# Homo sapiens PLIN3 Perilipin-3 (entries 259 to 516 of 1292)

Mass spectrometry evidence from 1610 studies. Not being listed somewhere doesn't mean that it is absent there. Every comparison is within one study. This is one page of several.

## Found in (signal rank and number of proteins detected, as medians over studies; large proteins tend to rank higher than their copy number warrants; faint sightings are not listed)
  UPMM3 cells — rank 330 of 3200 (1 study)
  lung tumor — rank 400 of 4700 (5 studies, 260 to 1700)
  fibroblasts (Homo sapiens with Murine respirovirus) — rank 500 of 7300 (1 study)
  U2OS cells — rank 410 of 4800 (20 studies, middle half 320 to 560)
  BeWo b30 cells — rank 370 of 4000 (1 study)
  Hep3B2.1-7 cells — rank 480 of 6600 (1 study)
  Caco-2 cells (Homo sapiens with Severe acute respiratory syndrome coronavirus 2) — rank 420 of 5100 (4 studies, 270 to 610)
  LOUCY cells — rank 360 of 3600 (1 study)
  tumor-associated macrophages — rank 410 of 4700 (2 studies, 210 to 610)
  lung endothelial cells — rank 560 of 8500 (1 study)
  astrocytes — rank 380 of 4000 (3 studies, 170 to 580)
  mural thrombus — rank 250 of 1700 (1 study)
  neuroepithelial stem cells — rank 340 of 3200 (1 study)
  iPSC-derived microglia — rank 420 of 4800 (4 studies, 340 to 1800)
  nasal mucosa — rank 380 of 4000 (1 study)
  brain microvascular endothelial cells — rank 430 of 4900 (5 studies, 350 to 740)
  stem cell-derived islets — rank 420 of 4700 (1 study)
  PEER cells — rank 360 of 3400 (1 study)
  kidney endothelial cells — rank 570 of 8500 (1 study)
  Ewing sarcoma xenograft tumors (Homo sapiens with Mus musculus) — rank 460 of 5600 (1 study)
  MOLM-13 cells — rank 430 of 4800 (4 studies, 250 to 1200)
  SKM-1 cells — rank 480 of 6000 (1 study)
  hepatic progenitor cells — rank 360 of 3400 (1 study)
  EOL-1 cells — rank 480 of 5900 (1 study)
  liver endothelial cells — rank 580 of 8400 (1 study)
  HGEK-16 gingival keratinocytes (Homo sapiens with Aggregatibacter actinomycetemcomitans) — rank 360 of 3300 (1 study)
  nasal epithelium ALI culture — rank 420 of 4300 (1 study)
  HSMM-C3 cells — rank 410 of 4100 (1 study)
  HUVEC — rank 500 of 6000 (7 studies, 170 to 830)
  NCI-H292 cells — rank 290 of 2000 (1 study)
  cardiac endothelial cells — rank 590 of 8400 (1 study)
  mobilized peripheral blood CD34+ cells — rank 580 of 8300 (1 study)
  ovarian tumor — rank 550 of 7300 (3 studies, 410 to 1600)
  QH cells — rank 380 of 3500 (1 study)
  K029A cells — rank 520 of 6600 (1 study)
  A549 cells (Homo sapiens with Severe acute respiratory syndrome coronavirus 2) — rank 410 of 4100 (4 studies, 300 to 840)
  SK-N-SH cells — rank 370 of 3300 (1 study)
  Huh7 cells — rank 530 of 6500 (14 studies, middle half 300 to 760)
  acute myeloid leukemia cells — rank 430 of 4300 (1 study)
  ACHN cells — rank 380 of 3400 (1 study)
  H4 neuroglioma cells — rank 380 of 3500 (1 study)
  ME-1 cells — rank 500 of 5800 (1 study)
  OCI-Ly1 cells — rank 580 of 7900 (1 study)
  RKO cells — rank 480 of 5200 (9 studies, middle half 400 to 620)
  keratinocytes — rank 420 of 4100 (6 studies, 230 to 560)
  adipocytes — rank 400 of 3700 (2 studies, 230 to 570)
  UM-UC-3 cells — rank 430 of 4100 (2 studies, 290 to 560)
  lymph node — rank 300 of 2000 (1 study)
  NT2-D1 cells — rank 460 of 4800 (1 study)
  peripheral blood mononuclear cells — rank 510 of 5900 (5 studies, 380 to 1000)
  2102Ep cells — rank 380 of 3200 (1 study)
  internal thoracic artery endothelial cells — rank 370 of 3000 (1 study)
  H226 cells — rank 380 of 3100 (1 study)
  HBEC3-KT cells — rank 460 of 4600 (1 study)
  MDA-MB-468 cells — rank 500 of 5600 (5 studies, 320 to 1100)
  blood outgrowth endothelial cells — rank 620 of 8300 (1 study)
  HPAC cells — rank 330 of 2400 (3 studies, 300 to 400)
  QBI-293 cells — rank 570 of 7000 (1 study)
  CFPAC-1 cells — rank 320 of 2200 (2 studies, 270 to 370)
  iPSC-derived macrophages — rank 460 of 4500 (4 studies, 260 to 550)
  Caki-2 cells — rank 310 of 2100 (2 studies, 240 to 380)
  tear fluid — rank 330 of 2400 (7 studies, 190 to 450)
  soleus muscle — rank 470 of 4700 (2 studies, 440 to 500)
  C3A cells — rank 400 of 3400 (1 study)
  nasal epithelium ALI culture (Homo sapiens with Severe acute respiratory syndrome coronavirus 2) — rank 450 of 4300 (1 study)
  hCMEC/D3 cells — rank 510 of 5500 (2 studies, 500 to 520)
  inner foreskin — rank 170 of 580 (1 study)
  medulla-derived Silk-Ovarioids — rank 170 of 580 (1 study)
  iPSC-derived neuronal cells — rank 610 of 7600 (1 study)
  endothelial colony forming cells — rank 630 of 8300 (1 study)
  EBC-1 cells — rank 490 of 5000 (2 studies, 120 to 860)
  B-ALL cells — rank 300 of 1800 (1 study)
  MNT-1 cells — rank 530 of 5800 (2 studies, 370 to 680)
  dermis — rank 350 of 2500 (2 studies, 95 to 600)
  HGEK-16 gingival keratinocytes (Homo sapiens with Aggregatibacter aphrophilus with Aggregatibacter actinomycetemcomitans) — rank 400 of 3300 (1 study)
  OCI-AML3 cells — rank 460 of 4300 (3 studies, 400 to 770)
  Caki-1 cells — rank 330 of 2200 (3 studies, 260 to 510)
  intestinal epithelial cell monolayers — rank 520 of 5500 (1 study)
  outer foreskin — rank 170 of 600 (1 study)
  A549-ACE2 cells (Homo sapiens with Severe acute respiratory syndrome coronavirus 2) — rank 530 of 5700 (3 studies, 240 to 950)
  fibroblasts — rank 530 of 5700 (6 studies, 190 to 770)
  brain endothelial cells — rank 650 of 8500 (1 study)
  NT2 cells — rank 550 of 6100 (2 studies, 310 to 790)
  SiHa cells (Homo sapiens with Human papillomavirus type 16) — rank 440 of 3900 (1 study)
  leukocytes — rank 210 of 880 (1 study)
  HFE cells — rank 290 of 1700 (1 study)
  glioblastoma — rank 420 of 3400 (8 studies, middle half 260 to 510)
  astrocytes (Homo sapiens with Severe acute respiratory syndrome coronavirus 2) — rank 530 of 5600 (1 study)
  neutrophils — rank 380 of 2900 (5 studies, 59 to 1100)
  PLB-985 cells — rank 550 of 5900 (1 study)
  CCRF-CEM cells — rank 430 of 3600 (1 study)
  H9 embryonic stem cells — rank 480 of 4600 (1 study)
  HGEK-16 gingival keratinocytes — rank 400 of 3100 (1 study)
  LS180 cells — rank 750 of 11000 (1 study)
  SK-MEL-28 cells — rank 600 of 7000 (2 studies, 250 to 950)
  glioma stem cells — rank 610 of 7000 (3 studies, 420 to 720)
  vagina (microbial community with Homo sapiens) — rank 170 of 520 (1 study)
  NALM-6 cells — rank 660 of 8100 (1 study)
  pancreatic stellate cells — rank 370 of 2600 (2 studies, 340 to 410)
  DKFZ-BT66 cells — rank 550 of 5700 (1 study)
  blood neutrophils — rank 450 of 3800 (9 studies, middle half 370 to 540)
  differentiated neurons — rank 420 of 3200 (1 study)
  ovarian clear cell carcinoma cells — rank 570 of 6100 (1 study)
  HCC1937 cells — rank 470 of 4100 (1 study)
  ECRF24 cells — rank 420 of 3300 (1 study)
  A549-ACE2 cells (Homo sapiens with Severe acute respiratory syndrome-related coronavirus) — rank 560 of 5700 (1 study)
  HepG2 cells — rank 560 of 5800 (21 studies, middle half 380 to 670)
  gingival crevicular fluid (Homo sapiens with microbial community) — rank 370 of 2500 (1 study)
  CD34+ bone marrow cells — rank 470 of 4100 (1 study)
  WPMY-1 cells — rank 410 of 3100 (1 study)
  pancreatic neuroendocrine neoplasm — rank 620 of 7000 (1 study)
  coronary artery endothelial cells — rank 460 of 3900 (4 studies, 330 to 490)
  THP-1 cells (Homo sapiens with Semliki Forest virus) — rank 520 of 4900 (1 study)
  iPSC-derived astrocytes — rank 620 of 6800 (4 studies, 330 to 960)
  ABC-1 cells — rank 430 of 3300 (1 study)
  OCI cells — rank 400 of 2900 (1 study)
  lymphoblastoid cells — rank 450 of 3600 (2 studies, 450 to 460)
  pancreatic tumor stroma — rank 330 of 1900 (1 study)
  SNU-423 cells — rank 610 of 6600 (1 study)
  bladder cancer cell lines — rank 530 of 4900 (1 study)
  metastatic tumor — rank 350 of 2100 (1 study)
  cartilage — rank 190 of 620 (1 study)
  U1 cells (Homo sapiens with Human immunodeficiency virus 1) — rank 610 of 6400 (1 study)
  kidney organoids — rank 470 of 3800 (2 studies, 320 to 620)
  tonsil — rank 460 of 3600 (2 studies, 450 to 460)
  AC16 cells — rank 610 of 6500 (2 studies, 280 to 940)
  1BR3-hTERT cells — rank 660 of 7400 (1 study)
  UPMD2 cells — rank 430 of 3200 (1 study)
  bile duct — rank 400 of 2800 (2 studies, 230 to 580)
  cultured breast cell line — rank 640 of 6900 (1 study)
  A375 cells — rank 580 of 5800 (15 studies, middle half 430 to 800)
  NB4 cells — rank 540 of 4900 (2 studies, 450 to 630)
  A549 cells — rank 600 of 6200 (30 studies, middle half 510 to 890)
  umbilical vein endothelial cells — rank 490 of 4100 (6 studies, 210 to 1200)
  HEK293A cells — rank 510 of 4400 (1 study)
  adrenal medulla — rank 380 of 2400 (1 study)
  A431/CCKBR cells — rank 460 of 3500 (1 study)
  A549 cells (Homo sapiens with Influenza B virus) — rank 560 of 5300 (1 study)
  RC-K8 cells — rank 680 of 7800 (1 study)
  air-liquid interface bronchial epithelial cultures (Homo sapiens with Rhinovirus C) — rank 340 of 1900 (1 study)
  HPDE cells — rank 390 of 2500 (1 study)
  colon submucosa/wall — rank 430 of 3000 (1 study)
  lung — rank 450 of 3400 (9 studies, middle half 440 to 630)
  U251 cells — rank 570 of 5400 (3 studies, 340 to 910)
  iPSC-derived endothelial cells — rank 640 of 6700 (1 study)
  A549-ACE2 cells — rank 590 of 5700 (3 studies, 310 to 1000)
  SUP-T1 cells — rank 410 of 2700 (2 studies, 260 to 550)
  H292 cells — rank 320 of 1700 (1 study)
  MDA-MB-231-LM2 cells — rank 590 of 5600 (1 study)
  hepatic stellate cells — rank 630 of 6400 (1 study)
  stem cell-derived cerebral organoids — rank 590 of 5600 (1 study)
  PSN1 cells — rank 740 of 8900 (1 study)
  SET-2 cells — rank 610 of 5900 (1 study)
  skin-derived mast cells — rank 500 of 4100 (1 study)
  SIG-M5 cells — rank 600 of 5800 (1 study)
  tumor interstitial fluid — rank 300 of 1400 (2 studies, 270 to 320)
  infrarenal aorta — rank 380 of 2300 (1 study)
  cortical organoids — rank 560 of 4800 (5 studies, 290 to 1800)
  A549-hACE2 cells (Homo sapiens with Severe acute respiratory syndrome coronavirus 2) — rank 660 of 6700 (1 study)
  AML cells — rank 620 of 5800 (4 studies, 140 to 940)
  HCT-15 cells — rank 620 of 5900 (2 studies, 130 to 1100)
  trophoblast stem cells — rank 590 of 5200 (2 studies, 200 to 980)
  synovial membrane — rank 680 of 7000 (1 study)
  ReN-derived astrocytes — rank 390 of 2300 (1 study)
  PL-21 cells — rank 620 of 5700 (1 study)
  pancreatic duct-like organoids — rank 590 of 5200 (2 studies, 470 to 710)
  aortic endothelial cells — rank 640 of 6100 (2 studies, 610 to 670)
  breast tumor — rank 470 of 3200 (9 studies, middle half 430 to 610)
  KBM-7 cells — rank 720 of 7500 (1 study)
  HT-1080 cells — rank 590 of 5000 (5 studies, 430 to 620)
  differentiated neural progenitor cells — rank 640 of 5900 (1 study)
  MKN cells — rank 390 of 2200 (1 study)
  white matter — rank 420 of 2600 (5 studies, 290 to 1100)
  RS4;11 cells — rank 640 of 5800 (1 study)
  brain organoids (Homo sapiens with Oropouche virus) — rank 600 of 5200 (1 study)
  cerebral organoids — rank 610 of 5400 (9 studies, middle half 450 to 1200)
  H460 cells — rank 580 of 4800 (2 studies, 510 to 650)
  Caco-2 cells — rank 560 of 4500 (7 studies, 230 to 1700)
  adrenal gland — rank 670 of 6300 (3 studies, 610 to 1100)
  valve interstitial cells — rank 740 of 7600 (1 study)
  A549 cells (Homo sapiens with Influenza A virus) — rank 710 of 7100 (4 studies, 440 to 1400)
  WM-266-4 cells — rank 420 of 2500 (1 study)
  patient-derived glioblastoma cells — rank 540 of 4100 (1 study)
  OE33 cells — rank 570 of 4600 (2 studies, 450 to 700)
  A549-hACE2 cells — rank 700 of 6700 (1 study)
  honeycomb cyst airway — rank 510 of 3500 (1 study)
  JSQ-3 cells — rank 490 of 3300 (1 study)
  endothelial cells — rank 440 of 2700 (2 studies, 330 to 560)
  Hs 766T cells — rank 420 of 2400 (2 studies, 410 to 430)
  GP2d cells — rank 680 of 6200 (1 study)
  ES-2 cells — rank 600 of 4800 (1 study)
  carotid artery — rank 400 of 2200 (1 study)
  DLD-1 cells — rank 560 of 4200 (8 studies, middle half 550 to 780)
  blood platelets — rank 490 of 3200 (3 studies, 390 to 980)
  22Rv1 cells — rank 620 of 5100 (9 studies, middle half 420 to 1000)
  Ramos cells — rank 590 of 4500 (5 studies, 380 to 1200)
  iris — rank 460 of 2800 (1 study)
  A549 cells (Homo sapiens with Simian adenovirus Y25 with Severe acute respiratory syndrome coronavirus 2) — rank 700 of 6400 (1 study)
  iPSC-derived cardiomyocytes — rank 600 of 4600 (8 studies, middle half 470 to 710)
  skin — rank 390 of 2000 (15 studies, middle half 320 to 490)
  HLE-B3 cells — rank 600 of 4600 (1 study)
  amnion — rank 410 of 2100 (1 study)
  colorectal cancer organoids — rank 700 of 6200 (3 studies, 590 to 940)
  oral squamous cell carcinoma — rank 600 of 4600 (1 study)
  mitral valve — rank 390 of 1900 (2 studies, 370 to 410)
  MO3.13 cells — rank 380 of 1800 (4 studies, 240 to 730)
  brainstem organoids — rank 490 of 3000 (1 study)
  Huh7 cells (Homo sapiens with Severe acute respiratory syndrome coronavirus 2) — rank 690 of 5900 (2 studies, 150 to 1200)
  ovary — rank 540 of 3600 (2 studies, 500 to 580)
  HFF cells infected with parasites (Toxoplasma gondii with Homo sapiens) — rank 570 of 4000 (1 study)
  iPSC-derived retinal pigment epithelium — rank 790 of 7600 (1 study)
  mammary gland — rank 280 of 950 (1 study)
  diffuse intrinsic pontine glioma cells — rank 530 of 3300 (1 study)
  iPSC-derived cardiomyocyte differentiation culture — rank 600 of 4400 (1 study)
  articular cartilage — rank 570 of 3800 (2 studies, 220 to 920)
  K562 cells — rank 710 of 5900 (23 studies, middle half 510 to 830)
  adipose tissue mast cells — rank 500 of 3000 (1 study)
  epidermis — rank 420 of 2100 (4 studies, 74 to 780)
  T24 cells — rank 620 of 4400 (4 studies, 330 to 750)
  SK-MEL-239 cells — rank 640 of 4700 (1 study)
  ARPE-19 cells — rank 760 of 6600 (2 studies, 710 to 800)
  jejunal enteroids — rank 770 of 6700 (1 study)
  gastric cancer cell lines — rank 810 of 7500 (1 study)
  umbilical cord blood — rank 440 of 2200 (1 study)
  OV81.2 cells — rank 800 of 7200 (1 study)
  lens — rank 280 of 880 (2 studies, 160 to 400)
  SK-MEL-2 cells — rank 770 of 6600 (1 study)
  UMRC-2 cells — rank 460 of 2400 (1 study)
  Calu-3 cells (Homo sapiens with Severe acute respiratory syndrome coronavirus 2) — rank 820 of 7400 (4 studies, 600 to 1100)
  HL-60 cells — rank 640 of 4500 (6 studies, 420 to 3400)
  liver metastasis — rank 800 of 7000 (1 study)
  type 1 skeletal muscle fibers — rank 420 of 1900 (1 study)
  astrocytes (Homo sapiens with Human immunodeficiency virus 1 with Severe acute respiratory syndrome coronavirus 2) — rank 710 of 5600 (1 study)
  ileal surface epithelium — rank 310 of 1100 (1 study)
  NLF cells — rank 580 of 3600 (1 study)
  sonicate fluid — rank 420 of 1900 (2 studies, 400 to 440)
  small airway — rank 500 of 2600 (1 study)
  C1R cells — rank 460 of 2200 (1 study)
  rectal cancer — rank 610 of 4000 (1 study)
  cervical squamous cell carcinoma cells — rank 770 of 6300 (1 study)
  urothelial cells — rank 840 of 7500 (1 study)
  92-1 cells — rank 530 of 2900 (1 study)
  bronchoalveolar lavage fluid — rank 420 of 1900 (4 studies, 260 to 730)
  osteosarcoma cells — rank 820 of 7100 (1 study)
  HaCaT cells — rank 460 of 2200 (10 studies, middle half 390 to 640)
  urothelial cells (Homo sapiens with BK polyomavirus) — rank 850 of 7500 (1 study)
  RH36 cells — rank 640 of 4300 (1 study)
  colon mucosa — rank 600 of 3700 (4 studies, 460 to 810)
  pancreatic tumor epithelium — rank 560 of 3200 (1 study)
  iPSC-derived midbrain progenitor cells — rank 810 of 6700 (1 study)
  epidermal keratinocytes — rank 500 of 2600 (2 studies, 190 to 820)
  PC-3 and PC-3M cells — rank 510 of 2600 (1 study)
  OVCAR-3 cells — rank 860 of 7300 (3 studies, 660 to 2100)
  SW1710 cells — rank 500 of 2500 (1 study)
  esophageal epithelium — rank 500 of 2500 (1 study)
  type 2 skeletal muscle fibers — rank 440 of 1900 (1 study)
  LN-229 cells — rank 540 of 2900 (1 study)
  sputum — rank 430 of 1800 (3 studies, 320 to 650)